Title: VIT_19s0085g00370 – Phosphoglycerate kinase in Vitis vinifera

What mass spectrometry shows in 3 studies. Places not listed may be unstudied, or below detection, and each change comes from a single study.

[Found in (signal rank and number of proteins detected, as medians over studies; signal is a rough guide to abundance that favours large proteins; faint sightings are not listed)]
  berry skin: rank 5 of 1000 (1 study)
  leaf petiole: rank 18 of 3900 (1 study)
  leaf petiole (Vitis vinifera with Grapevine red blotch virus): rank 21 of 4000 (1 study)
  berry skin (Vitis vinifera with Vitis labrusca): rank 11 of 820 (1 study)
  berry skin (Vitis vinifera with Vitis berlandieri with Vitis riparia): rank 13 of 1000 (1 study)
  leaf (Vitis vinifera with Grapevine red blotch virus): rank 42 of 3000 (1 study)
  leaf: rank 46 of 2900 (1 study)
  berry mesocarp: rank 35 of 1400 (1 study)
  young leaf (Vitis vinifera with Grapevine red blotch virus): rank 72 of 2400 (1 study)
  young leaf: rank 75 of 2400 (1 study)

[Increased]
  berry mesocarp of Niagara Rosada grapevine | post-veraison vs pre-veraison | 1.6x (n=3)